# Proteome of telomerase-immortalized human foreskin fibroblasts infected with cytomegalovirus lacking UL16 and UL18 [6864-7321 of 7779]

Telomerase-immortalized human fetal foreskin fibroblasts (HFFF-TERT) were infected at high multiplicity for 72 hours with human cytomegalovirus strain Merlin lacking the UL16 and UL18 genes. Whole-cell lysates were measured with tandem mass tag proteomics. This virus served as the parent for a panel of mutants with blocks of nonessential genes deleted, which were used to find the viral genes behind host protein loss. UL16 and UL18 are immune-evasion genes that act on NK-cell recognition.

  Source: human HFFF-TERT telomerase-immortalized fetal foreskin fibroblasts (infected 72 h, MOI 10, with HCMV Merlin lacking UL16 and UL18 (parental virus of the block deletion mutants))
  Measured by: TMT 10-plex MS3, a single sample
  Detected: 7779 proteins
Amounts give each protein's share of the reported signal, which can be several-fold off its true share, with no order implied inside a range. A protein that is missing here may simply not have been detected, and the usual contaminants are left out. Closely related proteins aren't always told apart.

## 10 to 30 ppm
{"Gene name": "ACAD10", "Matched species": "Homo sapiens"}
{"Gene name": "ACP6", "Matched species": "Homo sapiens"}
{"Gene name": "ADAT3", "Matched species": "Homo sapiens"}
{"Gene name": "ARL5B", "Matched species": "Homo sapiens"}
{"Gene name": "BCS1L", "Matched species": "Homo sapiens"}
{"Gene name": "BEND3", "Matched species": "Homo sapiens"}
{"Gene name": "BST1", "Matched species": "Homo sapiens"}
{"Gene name": "CDK17", "Matched species": "Homo sapiens"}
{"Gene name": "CLK4", "Matched species": "Homo sapiens"}
{"Gene name": "COQ7", "Matched species": "Homo sapiens"}
{"Gene name": "CORO6", "Matched species": "Homo sapiens"}
{"Gene name": "CSNK1D", "Matched species": "Homo sapiens"}
{"Gene name": "DHRS13", "Matched species": "Homo sapiens"}
{"Gene name": "DHRSX", "Matched species": "Homo sapiens"}
{"Gene name": "DHX40", "Matched species": "Homo sapiens"}
{"Gene name": "DIMT1", "Matched species": "Homo sapiens"}
{"Gene name": "DNAJC24", "Matched species": "Homo sapiens"}
{"Gene name": "EEF1AKMT2", "Matched species": "Homo sapiens"}
{"Gene name": "F10", "Matched species": "Homo sapiens"}
{"Gene name": "FAM83D", "Matched species": "Homo sapiens"}
{"Gene name": "FBXL8", "Matched species": "Homo sapiens"}
{"Gene name": "FHOD3", "Matched species": "Homo sapiens"}
{"Gene name": "FOXO3", "Matched species": "Homo sapiens"}
{"Gene name": "GEMIN7", "Matched species": "Homo sapiens"}
{"Gene name": "GFOD2", "Matched species": "Homo sapiens"}
{"Gene name": "GPAM", "Matched species": "Homo sapiens"}
{"Gene name": "GRAMD4", "Matched species": "Homo sapiens"}
{"Gene name": "GREM2", "Matched species": "Homo sapiens"}
{"Gene name": "GYPC", "Matched species": "Homo sapiens"}
{"Gene name": "HOXD8", "Matched species": "Homo sapiens"}
{"Gene name": "INO80B", "Matched species": "Homo sapiens"}
{"Gene name": "INTS15", "Matched species": "Homo sapiens"}
{"Gene name": "JAG1", "Matched species": "Homo sapiens"}
{"Gene name": "KDM1B", "Matched species": "Homo sapiens"}
{"Gene name": "KHNYN", "Matched species": "Homo sapiens"}
{"Gene name": "LAMP2", "Matched species": "Homo sapiens"}
{"Gene name": "LPCAT4", "Matched species": "Homo sapiens"}
{"Gene name": "MED7", "Matched species": "Homo sapiens"}
{"Gene name": "MMADHC", "Matched species": "Homo sapiens"}
{"Gene name": "MRPL52", "Matched species": "Homo sapiens"}
{"Gene name": "MSRB2", "Matched species": "Homo sapiens"}
{"Gene name": "MT1F", "Matched species": "Homo sapiens"}
{"Gene name": "MYNN", "Matched species": "Homo sapiens"}
{"Gene name": "NEK6", "Matched species": "Homo sapiens"}
{"Gene name": "NUDT18", "Matched species": "Homo sapiens"}
{"Gene name": "PAGR1", "Matched species": "Homo sapiens"}
{"Gene name": "PAK5", "Matched species": "Homo sapiens"}
{"Gene name": "PCDH9", "Matched species": "Homo sapiens"}
{"Gene name": "PCYOX1L", "Matched species": "Homo sapiens"}
{"Gene name": "PET100", "Matched species": "Homo sapiens"}
{"Gene name": "PHF12", "Matched species": "Homo sapiens"}
{"Gene name": "RAB33A", "Matched species": "Homo sapiens"}
{"Gene name": "RABIF", "Matched species": "Homo sapiens"}
{"Gene name": "RAP1GAP2", "Matched species": "Homo sapiens"}
{"Gene name": "RFC3", "Matched species": "Homo sapiens"}
{"Gene name": "RNF185", "Matched species": "Homo sapiens"}
{"Gene name": "SCD5", "Matched species": "Homo sapiens"}
{"Gene name": "SCNM1", "Matched species": "Homo sapiens"}
{"Gene name": "SDC4", "Matched species": "Homo sapiens"}
{"Gene name": "SLC15A4", "Matched species": "Homo sapiens"}
{"Gene name": "SLX4", "Matched species": "Homo sapiens"}
{"Gene name": "STK17B", "Matched species": "Homo sapiens"}
{"Gene name": "TAF12", "Matched species": "Homo sapiens"}
{"Gene name": "TFPI", "Matched species": "Homo sapiens"}
{"Gene name": "TLR2", "Matched species": "Homo sapiens"}
{"Gene name": "TMEM222", "Matched species": "Homo sapiens"}
{"Gene name": "TMEM30A", "Matched species": "Homo sapiens"}
{"Gene name": "TMEM65", "Matched species": "Homo sapiens"}
{"Gene name": "TRAF3IP1", "Matched species": "Homo sapiens"}
{"Gene name": "TREX1", "Matched species": "Homo sapiens"}
{"Gene name": "TRIM22", "Matched species": "Homo sapiens"}
{"Gene name": "TRPM4", "Matched species": "Homo sapiens"}
{"Gene name": "TTYH3", "Matched species": "Homo sapiens"}
{"Gene name": "UL144", "Matched species": "Human cytomegalovirus"}
{"Gene name": "UL30", "Matched species": "Human cytomegalovirus"}
{"Gene name": "USP54", "Matched species": "Homo sapiens"}
{"Gene name": "USP6NL", "Matched species": "Homo sapiens"}
{"Gene name": "VRK3", "Matched species": "Homo sapiens"}
{"Gene name": "YIPF4", "Matched species": "Homo sapiens"}
{"Gene name": "ZFYVE27", "Matched species": "Homo sapiens"}
{"Gene name": "ZMYM5", "Matched species": "Homo sapiens"}
{"Gene name": "ZSCAN18", "Matched species": "Homo sapiens"}
{"Gene name": "ZWINT", "Matched species": "Homo sapiens"}

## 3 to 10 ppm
{"Gene name": "ABCA8", "Organism": "Homo sapiens"}
{"Gene name": "ABHD13", "Organism": "Homo sapiens"}
{"Gene name": "ABHD2", "Organism": "Homo sapiens"}
{"Gene name": "ACOT11", "Organism": "Homo sapiens"}
{"Gene name": "ADAMTS4", "Organism": "Homo sapiens"}
{"Gene name": "ADSS1", "Organism": "Homo sapiens"}
{"Gene name": "AGGF1", "Organism": "Homo sapiens"}
{"Gene name": "AGTRAP", "Organism": "Homo sapiens"}
{"Gene name": "AKT3", "Organism": "Homo sapiens"}
{"Gene name": "ALKBH3", "Organism": "Homo sapiens"}
{"Gene name": "ALKBH4", "Organism": "Homo sapiens"}
{"Gene name": "ALKBH8", "Organism": "Homo sapiens"}
{"Gene name": "AMFR", "Organism": "Homo sapiens"}
{"Gene name": "AMOT", "Organism": "Homo sapiens"}
{"Gene name": "ANAPC13", "Organism": "Homo sapiens"}
{"Gene name": "ANGEL2", "Organism": "Homo sapiens"}
{"Gene name": "ANKRD11", "Organism": "Homo sapiens"}
{"Gene name": "AP4M1", "Organism": "Homo sapiens"}
{"Gene name": "AP4S1", "Organism": "Homo sapiens"}
{"Gene name": "APBA2", "Organism": "Homo sapiens"}
{"Gene name": "APBB2", "Organism": "Homo sapiens"}
{"Gene name": "APEX2", "Organism": "Homo sapiens"}
{"Gene name": "ARHGAP22", "Organism": "Homo sapiens"}
{"Gene name": "ARHGEF10L", "Organism": "Homo sapiens"}
{"Gene name": "ARID3B", "Organism": "Homo sapiens"}
{"Gene name": "ARL5A", "Organism": "Homo sapiens"}
{"Gene name": "ATAD2B", "Organism": "Homo sapiens"}
{"Gene name": "ATAT1", "Organism": "Homo sapiens"}
{"Gene name": "B4GALT1", "Organism": "Homo sapiens"}
{"Gene name": "B4GAT1", "Organism": "Homo sapiens"}
{"Gene name": "BAP1", "Organism": "Homo sapiens"}
{"Gene name": "BBS4", "Organism": "Homo sapiens"}
{"Gene name": "BBS9", "Organism": "Homo sapiens"}
{"Gene name": "BCL9", "Organism": "Homo sapiens"}
{"Gene name": "BLTP1", "Organism": "Homo sapiens"}
{"Gene name": "BMI1", "Organism": "Homo sapiens"}
{"Gene name": "BMPR2", "Organism": "Homo sapiens"}
{"Gene name": "BRCA1", "Organism": "Homo sapiens"}
{"Gene name": "C1orf226", "Organism": "Homo sapiens"}
{"Gene name": "C2orf68", "Organism": "Homo sapiens"}
{"Gene name": "C5orf22", "Organism": "Homo sapiens"}
{"Gene name": "C8orf82", "Organism": "Homo sapiens"}
{"Gene name": "CARNMT1", "Organism": "Homo sapiens"}
{"Gene name": "CASP8", "Organism": "Homo sapiens"}
{"Gene name": "CBX4", "Organism": "Homo sapiens"}
{"Gene name": "CCDC102A", "Organism": "Homo sapiens"}
{"Gene name": "CCDC88C", "Organism": "Homo sapiens"}
{"Gene name": "CCNL2", "Organism": "Homo sapiens"}
{"Gene name": "CD274", "Organism": "Homo sapiens"}
{"Gene name": "CD276", "Organism": "Homo sapiens"}
{"Gene name": "CD36", "Organism": "Homo sapiens"}
{"Gene name": "CD82", "Organism": "Homo sapiens"}
{"Gene name": "CDK2AP1", "Organism": "Homo sapiens"}
{"Gene name": "CENPE", "Organism": "Homo sapiens"}
{"Gene name": "CENPH", "Organism": "Homo sapiens"}
{"Gene name": "CENPU", "Organism": "Homo sapiens"}
{"Gene name": "CEP78", "Organism": "Homo sapiens"}
{"Gene name": "CERCAM", "Organism": "Homo sapiens"}
{"Gene name": "CES1", "Organism": "Homo sapiens"}
{"Gene name": "CHPF2", "Organism": "Homo sapiens"}
{"Gene name": "CLIC3", "Organism": "Homo sapiens"}
{"Gene name": "CLOCK", "Organism": "Homo sapiens"}
{"Gene name": "CMIP", "Organism": "Homo sapiens"}
{"Gene name": "CMPK2", "Organism": "Homo sapiens"}
{"Gene name": "COA1", "Organism": "Homo sapiens"}
{"Gene name": "COL5A3", "Organism": "Homo sapiens"}
{"Gene name": "COMTD1", "Organism": "Homo sapiens"}
{"Gene name": "CPS1", "Organism": "Homo sapiens"}
{"Gene name": "CREB5", "Organism": "Homo sapiens"}
{"Gene name": "CRY2", "Organism": "Homo sapiens"}
{"Gene name": "CSAD", "Organism": "Homo sapiens"}
{"Gene name": "CSGALNACT1", "Organism": "Homo sapiens"}
{"Gene name": "CSGALNACT2", "Organism": "Homo sapiens"}
{"Gene name": "CSPP1", "Organism": "Homo sapiens"}
{"Gene name": "CTSH", "Organism": "Homo sapiens"}
{"Gene name": "CUEDC1", "Organism": "Homo sapiens"}
{"Gene name": "CYP2S1", "Organism": "Homo sapiens"}
{"Gene name": "DDIT3", "Organism": "Homo sapiens"}
{"Gene name": "DDX55", "Organism": "Homo sapiens"}
{"Gene name": "DERL1", "Organism": "Homo sapiens"}
{"Gene name": "DERPC", "Organism": "Homo sapiens"}
{"Gene name": "DGKZ", "Organism": "Homo sapiens"}
{"Gene name": "DHFR", "Organism": "Homo sapiens"}
{"Gene name": "DKK3", "Organism": "Homo sapiens"}
{"Gene name": "DNAH14", "Organism": "Homo sapiens"}
{"Gene name": "DNAH8", "Organism": "Homo sapiens"}
{"Gene name": "DPF1", "Organism": "Homo sapiens"}
{"Gene name": "DPM3", "Organism": "Homo sapiens"}
{"Gene name": "DPP8", "Organism": "Homo sapiens"}
{"Gene name": "DTX3", "Organism": "Homo sapiens"}
{"Gene name": "DYM", "Organism": "Homo sapiens"}
{"Gene name": "EFS", "Organism": "Homo sapiens"}
{"Gene name": "EIF2AK1", "Organism": "Homo sapiens"}
{"Gene name": "EIF3C", "Organism": "Homo sapiens"}
{"Gene name": "EMP3", "Organism": "Homo sapiens"}
{"Gene name": "ENGASE", "Organism": "Homo sapiens"}
{"Gene name": "EPC1", "Organism": "Homo sapiens"}
{"Gene name": "ERGIC2", "Organism": "Homo sapiens"}
{"Gene name": "ESCO1", "Organism": "Homo sapiens"}
{"Gene name": "ETFRF1", "Organism": "Homo sapiens"}
{"Gene name": "EXTL2", "Organism": "Homo sapiens"}
{"Gene name": "EXTL3", "Organism": "Homo sapiens"}
{"Gene name": "EZH1", "Organism": "Homo sapiens"}
{"Gene name": "F13A1", "Organism": "Homo sapiens"}
{"Gene name": "FADS3", "Organism": "Homo sapiens"}
{"Gene name": "FAM111A", "Organism": "Homo sapiens"}
{"Gene name": "FAM221A", "Organism": "Homo sapiens"}
{"Gene name": "FAM241A", "Organism": "Homo sapiens"}
{"Gene name": "FANCM", "Organism": "Homo sapiens"}
{"Gene name": "FAT3", "Organism": "Homo sapiens"}
{"Gene name": "FBXL15", "Organism": "Homo sapiens"}
{"Gene name": "FBXO33", "Organism": "Homo sapiens"}
{"Gene name": "FBXO6", "Organism": "Homo sapiens"}
{"Gene name": "FBXW9", "Organism": "Homo sapiens"}
{"Gene name": "FDFT1", "Organism": "Homo sapiens"}
{"Gene name": "FLRT3", "Organism": "Homo sapiens"}
{"Gene name": "FMN2", "Organism": "Homo sapiens"}
{"Gene name": "FRA10AC1", "Organism": "Homo sapiens"}
{"Gene name": "FRMD5", "Organism": "Homo sapiens"}
{"Gene name": "FRMD6", "Organism": "Homo sapiens"}
{"Gene name": "FRMPD3", "Organism": "Homo sapiens"}
{"Gene name": "FSAF1", "Organism": "Homo sapiens"}
{"Gene name": "GAS2L3", "Organism": "Homo sapiens"}
{"Gene name": "GDAP1", "Organism": "Homo sapiens"}
{"Gene name": "GEMIN6", "Organism": "Homo sapiens"}
{"Gene name": "GGT7", "Organism": "Homo sapiens"}
{"Gene name": "GINS1", "Organism": "Homo sapiens"}
{"Gene name": "GKAP1", "Organism": "Homo sapiens"}
{"Gene name": "GLI2", "Organism": "Homo sapiens"}
{"Gene name": "GLIPR1", "Organism": "Homo sapiens"}
{"Gene name": "GNB5", "Organism": "Homo sapiens"}
{"Gene name": "GPAA1", "Organism": "Homo sapiens"}
{"Gene name": "GPANK1", "Organism": "Homo sapiens"}
{"Gene name": "GPBP1", "Organism": "Homo sapiens"}
{"Gene name": "GPR89A", "Organism": "Homo sapiens"}
{"Gene name": "GPRASP2", "Organism": "Homo sapiens"}
{"Gene name": "HDAC4", "Organism": "Homo sapiens"}
{"Gene name": "HEXIM2", "Organism": "Homo sapiens"}
{"Gene name": "HPDL", "Organism": "Homo sapiens"}
{"Gene name": "ICAM5", "Organism": "Homo sapiens"}
{"Gene name": "IFT140", "Organism": "Homo sapiens"}
{"Gene name": "IFT20", "Organism": "Homo sapiens"}
{"Gene name": "IFT22", "Organism": "Homo sapiens"}
{"Gene name": "IFT25", "Organism": "Homo sapiens"}
{"Gene name": "ING2", "Organism": "Homo sapiens"}
{"Gene name": "ING5", "Organism": "Homo sapiens"}
{"Gene name": "INO80D", "Organism": "Homo sapiens"}
{"Gene name": "INPP4A", "Organism": "Homo sapiens"}
{"Gene name": "ITGA11", "Organism": "Homo sapiens"}
{"Gene name": "ITGA4", "Organism": "Homo sapiens"}
{"Gene name": "JAM3", "Organism": "Homo sapiens"}
{"Gene name": "JMJD4", "Organism": "Homo sapiens"}
{"Gene name": "JMJD7", "Organism": "Homo sapiens"}
{"Gene name": "KAT2A", "Organism": "Homo sapiens"}
{"Gene name": "KAT6B", "Organism": "Homo sapiens"}
{"Gene name": "KBTBD4", "Organism": "Homo sapiens"}
{"Gene name": "KCNAB2", "Organism": "Homo sapiens"}
{"Gene name": "KCNQ5", "Organism": "Homo sapiens"}
{"Gene name": "KDM6B", "Organism": "Homo sapiens"}
{"Gene name": "KHDC4", "Organism": "Homo sapiens"}
{"Gene name": "KIAA0513", "Organism": "Homo sapiens"}
{"Gene name": "KIAA0586", "Organism": "Homo sapiens"}
{"Gene name": "KIF20B", "Organism": "Homo sapiens"}
{"Gene name": "KIFC3", "Organism": "Homo sapiens"}
{"Gene name": "KIRREL1", "Organism": "Homo sapiens"}
{"Gene name": "KLHDC2", "Organism": "Homo sapiens"}
{"Gene name": "KMT5A", "Organism": "Homo sapiens"}
{"Gene name": "KNSTRN", "Organism": "Homo sapiens"}
{"Gene name": "KRAS", "Organism": "Homo sapiens"}
{"Gene name": "LAMC2", "Organism": "Homo sapiens"}
{"Gene name": "LCP1", "Organism": "Homo sapiens"}
{"Gene name": "LIAS", "Organism": "Homo sapiens"}
{"Gene name": "LIN37", "Organism": "Homo sapiens"}
{"Gene name": "LLGL2", "Organism": "Homo sapiens"}
{"Gene name": "LMF1", "Organism": "Homo sapiens"}
{"Gene name": "LOX", "Organism": "Homo sapiens"}
{"Gene name": "LPAR1", "Organism": "Homo sapiens"}
{"Gene name": "LPIN3", "Organism": "Homo sapiens"}
{"Gene name": "LRP1B", "Organism": "Homo sapiens"}
{"Gene name": "LRRC45", "Organism": "Homo sapiens"}
{"Gene name": "LYSMD3", "Organism": "Homo sapiens"}
{"Gene name": "LZTR1", "Organism": "Homo sapiens"}
{"Gene name": "MAD2L1", "Organism": "Homo sapiens"}
{"Gene name": "MAFG", "Organism": "Homo sapiens"}
{"Gene name": "MAN1C1", "Organism": "Homo sapiens"}
{"Gene name": "MAP3K6", "Organism": "Homo sapiens"}
{"Gene name": "MAP7D2", "Organism": "Homo sapiens"}
{"Gene name": "MARCHF6", "Organism": "Homo sapiens"}
{"Gene name": "MARVELD2", "Organism": "Homo sapiens"}
{"Gene name": "MATN3", "Organism": "Homo sapiens"}
{"Gene name": "MCOLN1", "Organism": "Homo sapiens"}
{"Gene name": "MCRIP2", "Organism": "Homo sapiens"}
{"Gene name": "METTL9", "Organism": "Homo sapiens"}
{"Gene name": "MFSD5", "Organism": "Homo sapiens"}
{"Gene name": "MGST2", "Organism": "Homo sapiens"}
{"Gene name": "MLLT6", "Organism": "Homo sapiens"}
{"Gene name": "MOCS1", "Organism": "Homo sapiens"}
{"Gene name": "MRFAP1", "Organism": "Homo sapiens"}
{"Gene name": "MRPL34", "Organism": "Homo sapiens"}
{"Gene name": "MRPL42", "Organism": "Homo sapiens"}
{"Gene name": "MRPS18C", "Organism": "Homo sapiens"}
{"Gene name": "MSI1", "Organism": "Homo sapiens"}
{"Gene name": "MSL3", "Organism": "Homo sapiens"}
{"Gene name": "MT-ATP6", "Organism": "Homo sapiens"}
{"Gene name": "MTRF1", "Organism": "Homo sapiens"}
{"Gene name": "MX2", "Organism": "Homo sapiens"}
{"Gene name": "NAA38", "Organism": "Homo sapiens"}
{"Gene name": "NAALADL2", "Organism": "Homo sapiens"}
{"Gene name": "NAT9", "Organism": "Homo sapiens"}
{"Gene name": "NDRG2", "Organism": "Homo sapiens"}
{"Gene name": "NDUFAF8", "Organism": "Homo sapiens"}
{"Gene name": "NEK4", "Organism": "Homo sapiens"}
{"Gene name": "NFATC1", "Organism": "Homo sapiens"}
{"Gene name": "NFATC3", "Organism": "Homo sapiens"}
{"Gene name": "NFYC", "Organism": "Homo sapiens"}
{"Gene name": "NKAPD1", "Organism": "Homo sapiens"}
{"Gene name": "NOL4L", "Organism": "Homo sapiens"}
{"Gene name": "NOVA2", "Organism": "Homo sapiens"}
{"Gene name": "NPR2", "Organism": "Homo sapiens"}
{"Gene name": "NPTXR", "Organism": "Homo sapiens"}
{"Gene name": "NPW", "Organism": "Homo sapiens"}
{"Gene name": "ODF2", "Organism": "Homo sapiens"}
{"Gene name": "OLFML3", "Organism": "Homo sapiens"}
{"Gene name": "OMA1", "Organism": "Homo sapiens"}
{"Gene name": "PAM", "Organism": "Homo sapiens"}
{"Gene name": "PAPOLG", "Organism": "Homo sapiens"}
{"Gene name": "PARD3B", "Organism": "Homo sapiens"}
{"Gene name": "PCBD2", "Organism": "Homo sapiens"}
{"Gene name": "PCDH1", "Organism": "Homo sapiens"}
{"Gene name": "PCGF1", "Organism": "Homo sapiens"}
{"Gene name": "PCLAF", "Organism": "Homo sapiens"}
{"Gene name": "PDE4A", "Organism": "Homo sapiens"}
{"Gene name": "PFKFB4", "Organism": "Homo sapiens"}
{"Gene name": "PHLDA2", "Organism": "Homo sapiens"}
{"Gene name": "PHLPP2", "Organism": "Homo sapiens"}
{"Gene name": "PIAS1", "Organism": "Homo sapiens"}
{"Gene name": "PIGN", "Organism": "Homo sapiens"}
{"Gene name": "PIGO", "Organism": "Homo sapiens"}
{"Gene name": "PITPNC1", "Organism": "Homo sapiens"}
{"Gene name": "PKIG", "Organism": "Homo sapiens"}
{"Gene name": "PLAUR", "Organism": "Homo sapiens"}
{"Gene name": "POLA2", "Organism": "Homo sapiens"}
{"Gene name": "POLE2", "Organism": "Homo sapiens"}
{"Gene name": "POLR3G", "Organism": "Homo sapiens"}
{"Gene name": "PPM1H", "Organism": "Homo sapiens"}
{"Gene name": "PPP1R13B", "Organism": "Homo sapiens"}
{"Gene name": "PPP1R14B", "Organism": "Homo sapiens"}
{"Gene name": "PPTC7", "Organism": "Homo sapiens"}
{"Gene name": "PRAG1", "Organism": "Homo sapiens"}
{"Gene name": "PSMC3IP", "Organism": "Homo sapiens"}
{"Gene name": "PTX3", "Organism": "Homo sapiens"}
{"Gene name": "R3HDM2", "Organism": "Homo sapiens"}
{"Gene name": "RAB11FIP4", "Organism": "Homo sapiens"}
{"Gene name": "RAF1", "Organism": "Homo sapiens"}
{"Gene name": "RASSF1", "Organism": "Homo sapiens"}
{"Gene name": "RASSF7", "Organism": "Homo sapiens"}
{"Gene name": "RBBP8", "Organism": "Homo sapiens"}
{"Gene name": "RBL1", "Organism": "Homo sapiens"}
{"Gene name": "RBM7", "Organism": "Homo sapiens"}
{"Gene name": "RBPMS2", "Organism": "Homo sapiens"}
{"Gene name": "RCCD1", "Organism": "Homo sapiens"}
{"Gene name": "RDH10", "Organism": "Homo sapiens"}
{"Gene name": "RGP1", "Organism": "Homo sapiens"}
{"Gene name": "RIN3", "Organism": "Homo sapiens"}
{"Gene name": "RMND5A", "Organism": "Homo sapiens"}
{"Gene name": "RNF10", "Organism": "Homo sapiens"}
{"Gene name": "RNF126", "Organism": "Homo sapiens"}
{"Gene name": "RNF146", "Organism": "Homo sapiens"}
{"Gene name": "RNF169", "Organism": "Homo sapiens"}
{"Gene name": "RNFT1", "Organism": "Homo sapiens"}
{"Gene name": "RSBN1", "Organism": "Homo sapiens"}
{"Gene name": "RSPRY1", "Organism": "Homo sapiens"}
{"Gene name": "RTKN", "Organism": "Homo sapiens"}
{"Gene name": "RUNDC3B", "Organism": "Homo sapiens"}
{"Gene name": "RWDD4", "Organism": "Homo sapiens"}
{"Gene name": "SAP30", "Organism": "Homo sapiens"}
{"Gene name": "SDC2", "Organism": "Homo sapiens"}
{"Gene name": "SDHAF3", "Organism": "Homo sapiens"}
{"Gene name": "SDR39U1", "Organism": "Homo sapiens"}
{"Gene name": "SEL1L3", "Organism": "Homo sapiens"}
{"Gene name": "SELENOO", "Organism": "Homo sapiens"}
{"Gene name": "SELENOS", "Organism": "Homo sapiens"}
{"Gene name": "SERPINB2", "Organism": "Homo sapiens"}
{"Gene name": "SFT2D2", "Organism": "Homo sapiens"}
{"Gene name": "SGCB", "Organism": "Homo sapiens"}
{"Gene name": "SGCE", "Organism": "Homo sapiens"}
{"Gene name": "SH2B1", "Organism": "Homo sapiens"}
{"Gene name": "SIK2", "Organism": "Homo sapiens"}
{"Gene name": "SLC25A32", "Organism": "Homo sapiens"}
{"Gene name": "SLC26A11", "Organism": "Homo sapiens"}
{"Gene name": "SLC27A3", "Organism": "Homo sapiens"}
{"Gene name": "SLC30A7", "Organism": "Homo sapiens"}
{"Gene name": "SLC43A1", "Organism": "Homo sapiens"}
{"Gene name": "SLC44A1", "Organism": "Homo sapiens"}
{"Gene name": "SLC67A1", "Organism": "Homo sapiens"}
{"Gene name": "SLC6A6", "Organism": "Homo sapiens"}
{"Gene name": "SLC7A2", "Organism": "Homo sapiens"}
{"Gene name": "SLC9A9", "Organism": "Homo sapiens"}
{"Gene name": "SMPDL3A", "Organism": "Homo sapiens"}
{"Gene name": "SNAI1", "Organism": "Homo sapiens"}
{"Gene name": "SNCB", "Organism": "Homo sapiens"}
{"Gene name": "SNUPN", "Organism": "Homo sapiens"}
{"Gene name": "SNX25", "Organism": "Homo sapiens"}
{"Gene name": "SOCS6", "Organism": "Homo sapiens"}
{"Gene name": "SPAG5", "Organism": "Homo sapiens"}
{"Gene name": "SPHK2", "Organism": "Homo sapiens"}
{"Gene name": "SPIN1", "Organism": "Homo sapiens"}
{"Gene name": "SPINT2", "Organism": "Homo sapiens"}
{"Gene name": "SPOCK1", "Organism": "Homo sapiens"}
{"Gene name": "SPON1", "Organism": "Homo sapiens"}
{"Gene name": "SPRTN", "Organism": "Homo sapiens"}
{"Gene name": "SREBF2", "Organism": "Homo sapiens"}
{"Gene name": "SS18L1", "Organism": "Homo sapiens"}
{"Gene name": "STOML1", "Organism": "Homo sapiens"}
{"Gene name": "STX10", "Organism": "Homo sapiens"}
{"Gene name": "STYX", "Organism": "Homo sapiens"}
{"Gene name": "SUFU", "Organism": "Homo sapiens"}
{"Gene name": "SUGCT", "Organism": "Homo sapiens"}
{"Gene name": "SULT1A3", "Organism": "Homo sapiens"}
{"Gene name": "SUPT20H", "Organism": "Homo sapiens"}
{"Gene name": "SVBP", "Organism": "Homo sapiens"}
{"Gene name": "SYNGR1", "Organism": "Homo sapiens"}
{"Gene name": "SYNPO2", "Organism": "Homo sapiens"}
{"Gene name": "SYVN1", "Organism": "Homo sapiens"}
{"Gene name": "TADA1", "Organism": "Homo sapiens"}
{"Gene name": "TAF8", "Organism": "Homo sapiens"}
{"Gene name": "TCTN3", "Organism": "Homo sapiens"}
{"Gene name": "TDG", "Organism": "Homo sapiens"}
{"Gene name": "TENM3", "Organism": "Homo sapiens"}
{"Gene name": "TFAP2A", "Organism": "Homo sapiens"}
{"Gene name": "TGIF1", "Organism": "Homo sapiens"}
{"Gene name": "TIMM17B", "Organism": "Homo sapiens"}
{"Gene name": "TIPIN", "Organism": "Homo sapiens"}
{"Gene name": "TMEM167B", "Organism": "Homo sapiens"}
{"Gene name": "TMUB2", "Organism": "Homo sapiens"}
{"Gene name": "TNFAIP3", "Organism": "Homo sapiens"}
{"Gene name": "TNFRSF12A", "Organism": "Homo sapiens"}
{"Gene name": "TOB2", "Organism": "Homo sapiens"}
{"Gene name": "TOMM7", "Organism": "Homo sapiens"}
{"Gene name": "TRPC1", "Organism": "Homo sapiens"}
{"Gene name": "TSR3", "Organism": "Homo sapiens"}
{"Gene name": "TTC12", "Organism": "Homo sapiens"}
{"Gene name": "TTC7A", "Organism": "Homo sapiens"}
{"Gene name": "TXNRD3", "Organism": "Homo sapiens"}
{"Gene name": "TYMS", "Organism": "Homo sapiens"}
{"Gene name": "UBE2A", "Organism": "Homo sapiens"}
{"Gene name": "UBTD2", "Organism": "Homo sapiens"}
{"Gene name": "UL103", "Organism": "Human cytomegalovirus"}
{"Gene name": "UL138", "Organism": "Human cytomegalovirus"}
{"Gene name": "UL79", "Organism": "Human cytomegalovirus"}
{"Gene name": "UMAD1", "Organism": "Homo sapiens"}
{"Gene name": "UNC13C", "Organism": "Homo sapiens"}
{"Gene name": "UQCC4", "Organism": "Homo sapiens"}
{"Gene name": "US1", "Organism": "Human cytomegalovirus"}
{"Gene name": "USF2", "Organism": "Homo sapiens"}
{"Gene name": "USP42", "Organism": "Homo sapiens"}
{"Gene name": "UVRAG", "Organism": "Homo sapiens"}
{"Gene name": "VANGL1", "Organism": "Homo sapiens"}
{"Gene name": "VMP1", "Organism": "Homo sapiens"}
{"Gene name": "VSIR", "Organism": "Homo sapiens"}
{"Gene name": "VWF", "Organism": "Homo sapiens"}
{"Gene name": "WDR20", "Organism": "Homo sapiens"}
{"Gene name": "WNT2B", "Organism": "Homo sapiens"}
{"Gene name": "WWTR1", "Organism": "Homo sapiens"}
{"Gene name": "ZC3HAV1L", "Organism": "Homo sapiens"}
{"Gene name": "ZCCHC2", "Organism": "Homo sapiens"}
{"Gene name": "ZFP36L2", "Organism": "Homo sapiens"}
{"Gene name": "ZNF131", "Organism": "Homo sapiens"}
{"Gene name": "ZNF24", "Organism": "Homo sapiens"}
{"Gene name": "ZNF507", "Organism": "Homo sapiens"}
{"Gene name": "ZNF521", "Organism": "Homo sapiens"}
{"Gene name": "ZNF593", "Organism": "Homo sapiens"}
{"Gene name": "ZNF644", "Organism": "Homo sapiens"}
{"Gene name": "ZNF646", "Organism": "Homo sapiens"}
{"Gene name": "ZNHIT1", "Organism": "Homo sapiens"}